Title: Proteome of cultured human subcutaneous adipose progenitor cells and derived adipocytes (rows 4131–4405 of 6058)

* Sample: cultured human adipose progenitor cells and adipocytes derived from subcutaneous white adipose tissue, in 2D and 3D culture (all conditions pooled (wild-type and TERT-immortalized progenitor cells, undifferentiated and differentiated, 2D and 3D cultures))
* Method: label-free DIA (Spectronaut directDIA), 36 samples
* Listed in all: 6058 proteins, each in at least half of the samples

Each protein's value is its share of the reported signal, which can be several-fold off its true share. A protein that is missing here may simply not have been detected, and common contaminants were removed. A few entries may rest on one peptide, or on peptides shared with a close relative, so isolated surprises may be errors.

4131. MICU2 (Calcium uptake protein 2, mitochondrial) [Q8IYU8]: 11 ppm, found in 31 of 36
4132. RHBDD1 (Rhomboid-related protein 4) [Q8TEB9]: 11 ppm, found in 26 of 36
4133. NSMCE3 (Non-structural maintenance of chromosomes element 3 homolog) [Q96MG7]: 11 ppm, found in 31 of 36
4134. TMEM160 (Transmembrane protein 160) [Q9NX00]: 11 ppm, found in 27 of 36
4135. FAM120C (Constitutive coactivator of PPAR-gamma-like protein 2) [Q9NX05]: 11 ppm, found in 34 of 36
4136. PPP1R21 (Protein phosphatase 1 regulatory subunit 21) [Q6ZMI0]: 11 ppm, found in 33 of 36
4137. CCNK (Cyclin-K) [O75909]: 11 ppm, found in 28 of 36
4138. MTIF2 (Translation initiation factor IF-2, mitochondrial) [P46199]: 11 ppm
4139. ATRN (Attractin) [O75882]: 11 ppm
4140. UPRT (Uracil phosphoribosyltransferase homolog) [Q96BW1]: 11 ppm, found in 34 of 36
4141. TMEM223 (Transmembrane protein 223) [A0PJW6]: 11 ppm, found in 29 of 36
4142. CTR9 (RNA polymerase-associated protein CTR9 homolog) [Q6PD62]: 11 ppm, found in 28 of 36
4143. ACOT8 (Acyl-coenzyme A thioesterase 8) [O14734]: 11 ppm, found in 29 of 36
4144. ZNF638 (Zinc finger protein 638) [Q14966]: 11 ppm, found in 33 of 36
4145. NAA35 (N-alpha-acetyltransferase 35, NatC auxiliary subunit) [Q5VZE5]: 11 ppm, found in 35 of 36
4146. DMAC2 (Distal membrane-arm assembly complex protein 2) [Q9NW81]: 11 ppm, found in 31 of 36
4147. RBKS (Ribokinase) [Q9H477]: 11 ppm, found in 28 of 36
4148. TRIM5 (Tripartite motif-containing protein 5) [Q9C035]: 11 ppm, found in 30 of 36
4149. CMAS (N-acylneuraminate cytidylyltransferase) [Q8NFW8]: 11 ppm, found in 34 of 36
4150. RRP8 (Ribosomal RNA-processing protein 8) [O43159]: 11 ppm, found in 31 of 36
4151. UEVLD (Ubiquitin-conjugating enzyme E2 variant 3) [Q8IX04]: 11 ppm, found in 34 of 36
4152. LGALS8 (Galectin-8) [O00214]: 11 ppm, found in 29 of 36
4153. NOL10 (Nucleolar protein 10) [Q9BSC4]: 11 ppm, found in 32 of 36
4154. PIK3R4 (Phosphoinositide 3-kinase regulatory subunit 4) [Q99570]: 11 ppm
4155. CCPG1 (Cell cycle progression protein 1) [Q9ULG6]: 11 ppm, found in 32 of 36
4156. CFDP1 (Craniofacial development protein 1) [Q9UEE9]: 11 ppm, found in 26 of 36
4157. DNAJC25 (DnaJ homolog subfamily C member 25) [Q9H1X3]: 11 ppm, found in 33 of 36
4158. CDK9 (Cyclin-dependent kinase 9) [P50750]: 11 ppm, found in 29 of 36
4159. NBEAL1 (Neurobeachin-like protein 1) [Q6ZS30]: 11 ppm, found in 35 of 36
4160. ATG4A (Cysteine protease ATG4A) [Q8WYN0]: 11 ppm, found in 24 of 36
4161. PCDHGA6/PCDHGA3/PCDHGA2/… (Protocadherin gamma-A6) [Q9Y5G7]: 11 ppm, found in 31 of 36
4162. TRIM22 (E3 ubiquitin-protein ligase TRIM22) [Q8IYM9]: 11 ppm, found in 33 of 36
4163. ESF1 (ESF1 homolog) [Q9H501]: 11 ppm, found in 31 of 36
4164. DCTPP1 (dCTP pyrophosphatase 1) [Q9H773]: 11 ppm, found in 28 of 36
4165. CD2BP2 (CD2 antigen cytoplasmic tail-binding protein 2) [O95400]: 11 ppm, found in 31 of 36
4166. METTL14 (N(6)-adenosine-methyltransferase non-catalytic subunit METTL14) [Q9HCE5]: 11 ppm, found in 29 of 36
4167. FKBP15 (FK506-binding protein 15) [Q5T1M5]: 11 ppm, found in 34 of 36
4168. MSRB3 (Methionine-R-sulfoxide reductase B3) [Q8IXL7]: 11 ppm, found in 31 of 36
4169. RPP40 (Ribonuclease P protein subunit p40) [O75818]: 11 ppm, found in 34 of 36
4170. FBXL20 (F-box/LRR-repeat protein 20) [Q96IG2]: 11 ppm, found in 35 of 36
4171. HEATR5A (HEAT repeat-containing protein 5A) [Q86XA9]: 11 ppm, found in 32 of 36
4172. TBK1 (Serine/threonine-protein kinase TBK1) [Q9UHD2]: 11 ppm, found in 33 of 36
4173. ERLIN1 (Erlin-1) [O75477]: 11 ppm, found in 33 of 36
4174. LDLR (Low-density lipoprotein receptor) [P01130]: 11 ppm, found in 32 of 36
4175. PAIP1 (Polyadenylate-binding protein-interacting protein 1) [Q9H074]: 11 ppm, found in 31 of 36
4176. WASF2 (Actin-binding protein WASF2) [Q9Y6W5]: 11 ppm, found in 30 of 36
4177. NUP188 (Nucleoporin NUP188) [Q5SRE5]: 11 ppm, found in 31 of 36
4178. PSME4 (Proteasome activator complex subunit 4) [Q14997]: 11 ppm, found in 34 of 36
4179. IFRD2 (Interferon-related developmental regulator 2) [Q12894]: 11 ppm, found in 28 of 36
4180. MTFMT (Methionyl-tRNA formyltransferase, mitochondrial) [Q96DP5]: 11 ppm, found in 29 of 36
4181. TRAPPC2L (Trafficking protein particle complex subunit 2-like protein) [Q9UL33]: 11 ppm, found in 34 of 36
4182. CTBP2 (C-terminal-binding protein 2) [P56545]: 11 ppm, found in 30 of 36
4183. CASP6 (Caspase-6) [P55212]: 11 ppm, found in 23 of 36
4184. DRAM2 (DNA damage-regulated autophagy modulator protein 2) [Q6UX65]: 11 ppm, found in 26 of 36
4185. BRD7 (Bromodomain-containing protein 7) [Q9NPI1]: 11 ppm, found in 28 of 36
4186. CGREF1 (Cell growth regulator with EF hand domain protein 1) [Q99674]: 11 ppm, found in 28 of 36
4187. PGS1 (CDP-diacylglycerol--glycerol-3-phosphate 3-phosphatidyltransferase, mitochondrial) [Q32NB8]: 11 ppm, found in 33 of 36
4188. UBR5 (E3 ubiquitin-protein ligase UBR5) [O95071]: 11 ppm, found in 32 of 36
4189. RPL7L1 (Ribosomal protein uL30-like) [Q6DKI1]: 11 ppm, found in 31 of 36
4190. IPO8 (Importin-8) [O15397]: 11 ppm, found in 33 of 36
4191. STK38 (Serine/threonine-protein kinase 38) [Q15208]: 11 ppm, found in 33 of 36
4192. NOL11 (Nucleolar protein 11) [Q9H8H0]: 11 ppm, found in 31 of 36
4193. NUDCD3 (NudC domain-containing protein 3) [Q8IVD9]: 11 ppm, found in 29 of 36
4194. MX2 (Interferon-induced GTP-binding protein Mx2) [P20592]: 11 ppm, found in 32 of 36
4195. TEP1 (Telomerase protein component 1) [Q99973]: 11 ppm
4196. NRBF2 (Nuclear receptor-binding factor 2) [Q96F24]: 11 ppm, found in 32 of 36
4197. MLXIPL (Carbohydrate-responsive element-binding protein) [Q9NP71]: 11 ppm, found in 33 of 36
4198. CAP2 (Adenylyl cyclase-associated protein 2) [P40123]: 11 ppm, found in 31 of 36
4199. DUS2 (tRNA-dihydrouridine(20) synthase [NAD(P)+]-like) [Q9NX74]: 11 ppm, found in 33 of 36
4200. TBC1D10B (TBC1 domain family member 10B) [Q4KMP7]: 11 ppm, found in 35 of 36
4201. HEXIM1 (Protein HEXIM1) [O94992]: 11 ppm, found in 33 of 36
4202. PKIA (cAMP-dependent protein kinase inhibitor alpha) [P61925]: 11 ppm, found in 18 of 36
4203. ATP11C (Phospholipid-transporting ATPase IG) [Q8NB49]: 11 ppm, found in 35 of 36
4204. HSPB7 (Heat shock protein beta-7) [Q9UBY9]: 11 ppm, found in 25 of 36
4205. ROCK1 (Rho-associated protein kinase 1) [Q13464]: 11 ppm
4206. OXR1 (Oxidation resistance protein 1) [Q8N573]: 11 ppm, found in 35 of 36
4207. SFXN5 (Sideroflexin-5) [Q8TD22]: 11 ppm, found in 33 of 36
4208. NCK1 (SH2/SH3 adapter protein NCK1) [P16333]: 11 ppm, found in 35 of 36
4209. RECK (Reversion-inducing cysteine-rich protein with Kazal motifs) [O95980]: 11 ppm, found in 26 of 36
4210. UBR3 (E3 ubiquitin-protein ligase UBR3) [Q6ZT12]: 11 ppm, found in 34 of 36
4211. IRF3 (Interferon regulatory factor 3) [Q14653]: 11 ppm, found in 29 of 36
4212. RFK (Riboflavin kinase) [Q969G6]: 11 ppm, found in 34 of 36
4213. TERF2IP (Telomeric repeat-binding factor 2-interacting protein 1) [Q9NYB0]: 11 ppm, found in 34 of 36
4214. MGST2 (Microsomal glutathione S-transferase 2) [Q99735]: 11 ppm, found in 24 of 36
4215. DHRSX (Polyprenol dehydrogenase) [Q8N5I4]: 11 ppm, found in 35 of 36
4216. NTAQ1 (Protein N-terminal glutamine amidohydrolase) [Q96HA8]: 11 ppm, found in 29 of 36
4217. GPAT3 (Glycerol-3-phosphate acyltransferase 3) [Q53EU6]: 11 ppm, found in 27 of 36
4218. ABLIM3 (Actin-binding LIM protein 3) [O94929]: 11 ppm, found in 31 of 36
4219. CDS2 (Phosphatidate cytidylyltransferase 2) [O95674]: 11 ppm, found in 28 of 36
4220. MAN1A2 (Mannosyl-oligosaccharide 1,2-alpha-mannosidase IB) [O60476]: 11 ppm, found in 34 of 36
4221. PTAR1 (Protein prenyltransferase alpha subunit repeat-containing protein 1) [Q7Z6K3]: 11 ppm, found in 30 of 36
4222. MPDZ (Multiple PDZ domain protein) [O75970]: 11 ppm
4223. FHIT (Bis(5'-adenosyl)-triphosphatase) [P49789]: 11 ppm, found in 33 of 36
4224. LRSAM1 (E3 ubiquitin-protein ligase LRSAM1) [Q6UWE0]: 11 ppm, found in 26 of 36
4225. NDUFA1 (NADH dehydrogenase [ubiquinone] 1 alpha subcomplex subunit 1) [O15239]: 11 ppm, found in 24 of 36
4226. PLCB3 (1-phosphatidylinositol 4,5-bisphosphate phosphodiesterase beta-3) [Q01970]: 11 ppm, found in 34 of 36
4227. ATP1A2 (Sodium/potassium-transporting ATPase subunit alpha-2) [P50993]: 11 ppm, found in 27 of 36
4228. AP3M2 (AP-3 complex subunit mu-2) [P53677]: 11 ppm, found in 30 of 36
4229. METTL15 (12S rRNA N(4)-cytidine methyltransferase METTL15) [A6NJ78]: 11 ppm, found in 34 of 36
4230. UBAP1 (Ubiquitin-associated protein 1) [Q9NZ09]: 11 ppm, found in 30 of 36
4231. ZC3HAV1L (Zinc finger CCCH-type antiviral protein 1-like) [Q96H79]: 11 ppm, found in 33 of 36
4232. SNF8 (Vacuolar-sorting protein SNF8) [Q96H20]: 11 ppm, found in 32 of 36
4233. C15orf61 (Uncharacterized protein C15orf61) [A6NNL5]: 11 ppm, found in 31 of 36
4234. TFIP11 (Tuftelin-interacting protein 11) [Q9UBB9]: 10 ppm, found in 34 of 36
4235. KPNA2 (Importin subunit alpha-1) [P52292]: 10 ppm, found in 29 of 36
4236. SIN3A (Paired amphipathic helix protein Sin3a) [Q96ST3]: 10 ppm, found in 29 of 36
4237. ENOSF1 (Mitochondrial enolase superfamily member 1) [Q7L5Y1]: 10 ppm, found in 32 of 36
4238. ZDHHC5 (Palmitoyltransferase ZDHHC5) [Q9C0B5]: 10 ppm, found in 34 of 36
4239. PIGBOS1 (Protein PIGBOS1) [A0A0B4J2F0]: 10 ppm, found in 27 of 36
4240. YEATS4 (YEATS domain-containing protein 4) [O95619]: 10 ppm, found in 30 of 36
4241. NEK7 (Serine/threonine-protein kinase Nek7) [Q8TDX7]: 10 ppm, found in 33 of 36
4242. SRRM1 (Serine/arginine repetitive matrix protein 1) [Q8IYB3]: 10 ppm, found in 33 of 36
4243. ROMO1 (Reactive oxygen species modulator 1) [P60602]: 10 ppm, found in 29 of 36
4244. VRK1 (Serine/threonine-protein kinase VRK1) [Q99986]: 10 ppm, found in 34 of 36
4245. VPS13A (Intermembrane lipid transfer protein VPS13A) [Q96RL7]: 10 ppm
4246. PGGT1B (Geranylgeranyl transferase type-1 subunit beta) [P53609]: 10 ppm, found in 31 of 36
4247. NOP14 (Nucleolar protein 14) [P78316]: 10 ppm, found in 28 of 36
4248. NAAA (N-acylethanolamine-hydrolyzing acid amidase) [Q02083]: 10 ppm, found in 29 of 36
4249. THUMPD3 (tRNA (guanine(6)-N(2))-methyltransferase THUMP3) [Q9BV44]: 10 ppm, found in 34 of 36
4250. EPM2AIP1 (EPM2A-interacting protein 1) [Q7L775]: 10 ppm, found in 35 of 36
4251. MEPCE (7SK snRNA methylphosphate capping enzyme) [Q7L2J0]: 10 ppm, found in 32 of 36
4252. MON2 (Protein MON2 homolog) [Q7Z3U7]: 10 ppm
4253. DDHD2 (Triacylglycerol hydrolase DDHD2) [O94830]: 10 ppm, found in 35 of 36
4254. TOR3A (Torsin-3A) [Q9H497]: 10 ppm
4255. PTPN23 (Tyrosine-protein phosphatase non-receptor type 23) [Q9H3S7]: 10 ppm
4256. PNPLA4 (Patatin-like phospholipase domain-containing protein 4) [P41247]: 10 ppm, found in 23 of 36
4257. PSEN1 (Presenilin-1) [P49768]: 10 ppm, found in 29 of 36
4258. NDUFS7 (Isoform of O75251, NADH dehydrogenase [ubiquinone] iron-sulfur protein 7, mitochondrial) [A0A087WXF6]: 10 ppm, found in 27 of 36
4259. MRPL52 (Large ribosomal subunit protein mL52) [Q86TS9]: 10 ppm, found in 29 of 36
4260. TUBGCP2 (Gamma-tubulin complex component 2) [Q9BSJ2]: 10 ppm
4261. EXOSC5 (Exosome complex component RRP46) [Q9NQT4]: 10 ppm, found in 31 of 36
4262. GLYR1 (Cytokine-like nuclear factor N-PAC) [Q49A26]: 10 ppm, found in 32 of 36
4263. ANAPC7 (Anaphase-promoting complex subunit 7) [Q9UJX3]: 10 ppm, found in 32 of 36
4264. PHAF1 (Phagosome assembly factor 1) [Q9BSU1]: 10 ppm, found in 32 of 36
4265. GTPBP3 (5-taurinomethyluridine-[tRNA] synthase subunit GTPB3, mitochondrial) [Q969Y2]: 10 ppm, found in 31 of 36
4266. ABCA6 (ATP-binding cassette sub-family A member 6) [Q8N139]: 10 ppm, found in 30 of 36
4267. GRK3 (G protein-coupled receptor kinase 3) [P35626]: 10 ppm, found in 35 of 36
4268. NIFK (MKI67 FHA domain-interacting nucleolar phosphoprotein) [Q9BYG3]: 10 ppm, found in 30 of 36
4269. EIPR1 (EARP and GARP complex-interacting protein 1) [Q53HC9]: 10 ppm, found in 32 of 36
4270. ITCH (E3 ubiquitin-protein ligase Itchy homolog) [Q96J02]: 10 ppm, found in 30 of 36
4271. MAP4K5 (Mitogen-activated protein kinase kinase kinase kinase 5) [Q9Y4K4]: 10 ppm, found in 32 of 36
4272. NADSYN1 (Glutamine-dependent NAD(+) synthetase) [Q6IA69]: 10 ppm, found in 26 of 36
4273. POLR1D (DNA-directed RNA polymerases I and III subunit RPAC2) [P0DPB6]: 10 ppm, found in 32 of 36
4274. TRIAP1 (TP53-regulated inhibitor of apoptosis 1) [O43715]: 10 ppm, found in 28 of 36
4275. RIOX2 (Ribosomal oxygenase 2) [Q8IUF8]: 10 ppm, found in 30 of 36
4276. SLC12A2 (Solute carrier family 12 member 2) [P55011]: 10 ppm, found in 34 of 36
4277. TMBIM6 (Bax inhibitor 1) [P55061]: 10 ppm, found in 35 of 36
4278. CYBC1 (Cytochrome b-245 chaperone 1) [Q9BQA9]: 10 ppm, found in 33 of 36
4279. TBCC (Tubulin-specific chaperone C) [Q15814]: 10 ppm, found in 32 of 36
4280. NXF1 (Nuclear RNA export factor 1) [Q9UBU9]: 10 ppm, found in 33 of 36
4281. USP39 (Ubiquitin carboxyl-terminal hydrolase 39) [Q53GS9]: 10 ppm, found in 31 of 36
4282. MYO9B (Unconventional myosin-IXb) [Q13459]: 10 ppm, found in 33 of 36
4283. BRD2 (Bromodomain-containing protein 2) [P25440]: 10 ppm, found in 31 of 36
4284. STX2 (Syntaxin-2) [P32856]: 10 ppm, found in 34 of 36
4285. ARAF (Serine/threonine-protein kinase A-Raf) [P10398]: 10 ppm, found in 31 of 36
4286. KIAA0319L (Dyslexia-associated protein KIAA0319-like protein) [Q8IZA0]: 10 ppm, found in 32 of 36
4287. KCNK10 (Potassium channel subfamily K member 10) [P57789]: 10 ppm, found in 25 of 36
4288. PIP4K2C (Phosphatidylinositol 5-phosphate 4-kinase type-2 gamma) [Q8TBX8]: 10 ppm, found in 31 of 36
4289. CHAMP1 (Chromosome alignment-maintaining phosphoprotein 1) [Q96JM3]: 10 ppm, found in 33 of 36
4290. C5orf24 (UPF0461 protein C5orf24) [Q7Z6I8]: 10 ppm, found in 27 of 36
4291. HSPBP1 (Hsp70-binding protein 1) [Q9NZL4]: 10 ppm, found in 34 of 36
4292. ABHD6 (Monoacylglycerol lipase ABHD6) [Q9BV23]: 10 ppm, found in 34 of 36
4293. TAOK3 (Serine/threonine-protein kinase TAO3) [Q9H2K8]: 10 ppm
4294. IGFBP4 (Insulin-like growth factor-binding protein 4) [P22692]: 10 ppm, found in 29 of 36
4295. ELMO2 (Engulfment and cell motility protein 2) [Q96JJ3]: 10 ppm, found in 30 of 36
4296. CRNKL1 (Crooked neck-like protein 1) [Q9BZJ0]: 10 ppm, found in 30 of 36
4297. POLR3H (DNA-directed RNA polymerase III subunit RPC8) [Q9Y535]: 10 ppm, found in 24 of 36
4298. SPECC1L (Cytospin-A) [Q69YQ0]: 10 ppm, found in 35 of 36
4299. FNBP4 (Formin-binding protein 4) [Q8N3X1]: 10 ppm, found in 26 of 36
4300. CPSF2 (Cleavage and polyadenylation specificity factor subunit 2) [Q9P2I0]: 10 ppm, found in 33 of 36
4301. TRRAP (Transformation/transcription domain-associated protein) [Q9Y4A5]: 10 ppm, found in 30 of 36
4302. UBQLN4 (Ubiquilin-4) [Q9NRR5]: 10 ppm, found in 35 of 36
4303. HSPB8 (Heat shock protein beta-8) [Q9UJY1]: 10 ppm, found in 25 of 36
4304. RHOC (Rho-related GTP-binding protein RhoC) [P08134]: 10 ppm, found in 28 of 36
4305. RNFT1 (E3 ubiquitin-protein ligase RNFT1) [Q5M7Z0]: 10 ppm, found in 27 of 36
4306. IMPACT (Protein IMPACT) [Q9P2X3]: 10 ppm, found in 34 of 36
4307. BAK1 (Bcl-2 homologous antagonist/killer) [Q16611]: 10 ppm, found in 25 of 36
4308. DCTN5 (Dynactin subunit 5) [Q9BTE1]: 10 ppm, found in 27 of 36
4309. ARHGEF17 (Rho guanine nucleotide exchange factor 17) [Q96PE2]: 10 ppm, found in 32 of 36
4310. ANKLE2 (Ankyrin repeat and LEM domain-containing protein 2) [Q86XL3]: 10 ppm, found in 34 of 36
4311. MLST8 (Target of rapamycin complex subunit LST8) [Q9BVC4]: 10 ppm, found in 33 of 36
4312. RIOK2 (Serine/threonine-protein kinase RIO2) [Q9BVS4]: 10 ppm, found in 32 of 36
4313. MTERF3 (Transcription termination factor 3, mitochondrial) [Q96E29]: 10 ppm, found in 31 of 36
4314. INTS3 (Integrator complex subunit 3) [Q68E01]: 10 ppm, found in 29 of 36
4315. R3HCC1 (R3H and coiled-coil domain-containing protein 1) [Q9Y3T6]: 10 ppm, found in 32 of 36
4316. TSC22D2 (TSC22 domain family protein 2) [O75157]: 10 ppm, found in 28 of 36
4317. ACTC1 (Actin, alpha cardiac muscle 1) [P68032]: 10 ppm, found in 18 of 36
4318. FMNL2 (Formin-like protein 2) [Q96PY5]: 10 ppm, found in 34 of 36
4319. MTMR9 (Myotubularin-related protein 9) [Q96QG7]: 10 ppm, found in 32 of 36
4320. PHAX (Phosphorylated adapter RNA export protein) [Q9H814]: 10 ppm, found in 32 of 36
4321. DIP2B (Disco-interacting protein 2 homolog B) [Q9P265]: 9.9 ppm, found in 34 of 36
4322. KRR1 (KRR1 small subunit processome component homolog) [Q13601]: 9.9 ppm, found in 25 of 36
4323. DCAF13 (DDB1- and CUL4-associated factor 13) [Q9NV06]: 9.9 ppm, found in 29 of 36
4324. METTL3 (N(6)-adenosine-methyltransferase catalytic subunit METTL3) [Q86U44]: 9.9 ppm, found in 31 of 36
4325. FKBP8 (Peptidyl-prolyl cis-trans isomerase FKBP8) [Q14318]: 9.9 ppm, found in 32 of 36
4326. LRIG1 (Leucine-rich repeats and immunoglobulin-like domains protein 1) [Q96JA1]: 9.9 ppm, found in 31 of 36
4327. COLEC12 (Collectin-12) [Q5KU26]: 9.9 ppm, found in 28 of 36
4328. BLOC1S1 (Biogenesis of lysosome-related organelles complex 1 subunit 1) [P78537]: 9.9 ppm, found in 28 of 36
4329. PLXND1 (Plexin-D1) [Q9Y4D7]: 9.9 ppm, found in 35 of 36
4330. CRYBG1 (Beta/gamma crystallin domain-containing protein 1) [Q9Y4K1]: 9.9 ppm, found in 35 of 36
4331. SLC22A23 (Solute carrier family 22 member 23) [A1A5C7]: 9.9 ppm, found in 29 of 36
4332. TXNL4A (Thioredoxin-like protein 4A) [P83876]: 9.9 ppm, found in 32 of 36
4333. KIF21A (Kinesin-like protein KIF21A) [Q7Z4S6]: 9.9 ppm, found in 33 of 36
4334. MINK1 (Misshapen-like kinase 1) [Q8N4C8]: 9.9 ppm, found in 33 of 36
4335. DUSP14 (Dual specificity protein phosphatase 14) [O95147]: 9.9 ppm, found in 32 of 36
4336. RXRA (Retinoic acid receptor RXR-alpha) [P19793]: 9.9 ppm, found in 33 of 36
4337. ABT1 (Activator of basal transcription 1) [Q9ULW3]: 9.8 ppm, found in 29 of 36
4338. COPS7B (COP9 signalosome complex subunit 7b) [Q9H9Q2]: 9.8 ppm, found in 27 of 36
4339. NF2 (Merlin) [P35240]: 9.8 ppm, found in 35 of 36
4340. FUT11 (GDP-fucose protein O-fucosyltransferase 4) [Q495W5]: 9.8 ppm
4341. MECP2 (Methyl-CpG-binding protein 2) [P51608]: 9.8 ppm, found in 34 of 36
4342. TUBA4A (Tubulin alpha-4A chain) [P68366]: 9.8 ppm, found in 27 of 36
4343. EPB41L1 (Band 4.1-like protein 1) [Q9H4G0]: 9.8 ppm, found in 33 of 36
4344. HSPA1L (Heat shock 70 kDa protein 1-like) [P34931]: 9.8 ppm, found in 29 of 36
4345. DUSP12 (Dual specificity protein phosphatase 12) [Q9UNI6]: 9.8 ppm, found in 34 of 36
4346. TBX15 (T-box transcription factor TBX15) [Q96SF7]: 9.8 ppm, found in 31 of 36
4347. CPEB2 (Cytoplasmic polyadenylation element-binding protein 2) [Q7Z5Q1]: 9.8 ppm, found in 25 of 36
4348. ARL2BP (ADP-ribosylation factor-like protein 2-binding protein) [Q9Y2Y0]: 9.8 ppm, found in 30 of 36
4349. DCK (Deoxycytidine kinase) [P27707]: 9.8 ppm, found in 29 of 36
4350. POLR3B (DNA-directed RNA polymerase III subunit RPC2) [Q9NW08]: 9.8 ppm, found in 30 of 36
4351. LTBR (Tumor necrosis factor receptor superfamily member 3) [P36941]: 9.8 ppm, found in 25 of 36
4352. DRAP1 (Dr1-associated corepressor) [Q14919]: 9.8 ppm, found in 29 of 36
4353. QRICH1 (Transcriptional regulator QRICH1) [Q2TAL8]: 9.7 ppm, found in 33 of 36
4354. WDR74 (WD repeat-containing protein 74) [Q6RFH5]: 9.7 ppm, found in 31 of 36
4355. PSME3IP1 (PSME3-interacting protein) [Q9GZU8]: 9.7 ppm, found in 28 of 36
4356. PEAK1 (Inactive tyrosine-protein kinase PEAK1) [Q9H792]: 9.7 ppm, found in 29 of 36
4357. UPF2 (Regulator of nonsense transcripts 2) [Q9HAU5]: 9.7 ppm, found in 35 of 36
4358. FBLN1 (Fibulin-1) [P23142]: 9.7 ppm, found in 25 of 36
4359. EML3 (Echinoderm microtubule-associated protein-like 3) [Q32P44]: 9.7 ppm, found in 35 of 36
4360. CLCN3 (H(+)/Cl(-) exchange transporter 3) [P51790]: 9.7 ppm, found in 33 of 36
4361. MTG2 (Mitochondrial ribosome-associated GTPase 2) [Q9H4K7]: 9.7 ppm, found in 28 of 36
4362. PDP2 ([Pyruvate dehydrogenase [acetyl-transferring]]-phosphatase 2, mitochondrial) [Q9P2J9]: 9.7 ppm, found in 33 of 36
4363. MYO5A (Unconventional myosin-Va) [Q9Y4I1]: 9.7 ppm, found in 35 of 36
4364. PWP2 (Periodic tryptophan protein 2 homolog) [Q15269]: 9.7 ppm, found in 30 of 36
4365. USP4 (Ubiquitin carboxyl-terminal hydrolase 4) [Q13107]: 9.7 ppm, found in 33 of 36
4366. RBM17 (Splicing factor 45) [Q96I25]: 9.6 ppm, found in 32 of 36
4367. RFT1 (Man(5)GlcNAc(2)-PP-dolichol translocation protein RFT1) [Q96AA3]: 9.6 ppm, found in 32 of 36
4368. UNC119B (Protein unc-119 homolog B) [A6NIH7]: 9.6 ppm, found in 32 of 36
4369. VRK2 (Serine/threonine-protein kinase VRK2) [Q86Y07]: 9.6 ppm, found in 35 of 36
4370. REPS1 (RalBP1-associated Eps domain-containing protein 1) [Q96D71]: 9.6 ppm
4371. WRAP53 (Telomerase Cajal body protein 1) [Q9BUR4]: 9.6 ppm, found in 34 of 36
4372. RABIF (Guanine nucleotide exchange factor MSS4) [P47224]: 9.6 ppm, found in 26 of 36
4373. BGN (Biglycan) [P21810]: 9.6 ppm, found in 24 of 36
4374. ATAD3B (ATPase family AAA domain-containing protein 3B) [Q5T9A4]: 9.6 ppm, found in 30 of 36
4375. STK38L (Serine/threonine-protein kinase 38-like) [Q9Y2H1]: 9.6 ppm, found in 31 of 36
4376. AOC2 (Amine oxidase [copper-containing] 2) [O75106]: 9.6 ppm, found in 30 of 36
4377. SREBF1 (Sterol regulatory element-binding protein 1) [P36956]: 9.6 ppm, found in 32 of 36
4378. TSC2 (Tuberin) [P49815]: 9.6 ppm, found in 32 of 36
4379. USP25 (Ubiquitin carboxyl-terminal hydrolase 25) [Q9UHP3]: 9.6 ppm, found in 32 of 36
4380. SENP3 (Sentrin-specific protease 3) [Q9H4L4]: 9.6 ppm, found in 27 of 36
4381. LENG1 (Leukocyte receptor cluster member 1) [Q96BZ8]: 9.6 ppm, found in 28 of 36
4382. OGFOD1 (Prolyl 3-hydroxylase OGFOD1) [Q8N543]: 9.6 ppm, found in 28 of 36
4383. AP1AR (AP-1 complex-associated regulatory protein) [Q63HQ0]: 9.5 ppm, found in 32 of 36
4384. TGFBR2 (TGF-beta receptor type-2) [P37173]: 9.5 ppm, found in 34 of 36
4385. SCAF4 (SR-related and CTD-associated factor 4) [O95104]: 9.5 ppm, found in 31 of 36
4386. ARHGAP10 (Rho GTPase-activating protein 10) [A1A4S6]: 9.5 ppm, found in 32 of 36
4387. EIF2D (Eukaryotic translation initiation factor 2D) [P41214]: 9.5 ppm, found in 34 of 36
4388. MFSD4B (Sodium-dependent glucose transporter 1) [Q5TF39]: 9.5 ppm, found in 31 of 36
4389. RBM15B (Putative RNA-binding protein 15B) [Q8NDT2]: 9.5 ppm, found in 29 of 36
4390. CPSF4 (Cleavage and polyadenylation specificity factor subunit 4) [O95639]: 9.5 ppm, found in 23 of 36
4391. DHX29 (ATP-dependent RNA helicase DHX29) [Q7Z478]: 9.5 ppm
4392. PPM1L (Protein phosphatase 1L) [Q5SGD2]: 9.4 ppm, found in 33 of 36
4393. PUM1 (Pumilio homolog 1) [Q14671]: 9.4 ppm, found in 33 of 36
4394. RALGAPB (Ral GTPase-activating protein subunit beta) [Q86X10]: 9.4 ppm, found in 34 of 36
4395. BRK1 (Protein BRICK1) [Q8WUW1]: 9.4 ppm, found in 29 of 36
4396. CTIF (CBP80/20-dependent translation initiation factor) [O43310]: 9.4 ppm, found in 34 of 36
4397. DDX50 (ATP-dependent RNA helicase DDX50) [Q9BQ39]: 9.4 ppm, found in 28 of 36
4398. VPS13D (Intermembrane lipid transfer protein VPS13D) [Q5THJ4]: 9.4 ppm, found in 34 of 36
4399. PLRG1 (Pleiotropic regulator 1) [O43660]: 9.4 ppm, found in 33 of 36
4400. GGA3 (ADP-ribosylation factor-binding protein GGA3) [Q9NZ52]: 9.4 ppm, found in 32 of 36
4401. NBN (Nibrin) [O60934]: 9.4 ppm, found in 29 of 36
4402. CHMP7 (Charged multivesicular body protein 7) [Q8WUX9]: 9.4 ppm, found in 34 of 36
4403. CUL7 (Cullin-7) [Q14999]: 9.4 ppm, found in 34 of 36
4404. FANK1 (Fibronectin type 3 and ankyrin repeat domains protein 1) [Q8TC84]: 9.4 ppm, found in 25 of 36
4405. FIG4 (Isoform of Q92562, Polyphosphoinositide phosphatase) [A0A6Q8PF62]: 9.4 ppm, found in 30 of 36